== A0A287GMY1, Eukaryotic translation initiation factor 3 subunit D in Hordeum vulgare ==

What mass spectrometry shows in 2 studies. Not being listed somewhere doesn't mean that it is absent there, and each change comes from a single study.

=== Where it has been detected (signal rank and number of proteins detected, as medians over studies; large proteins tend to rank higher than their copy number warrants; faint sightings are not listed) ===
root — no. 500 of 1900 (1 study)
shoot — no. 520 of 1800 (1 study)
root tip — no. 1400 of 3900 (1 study)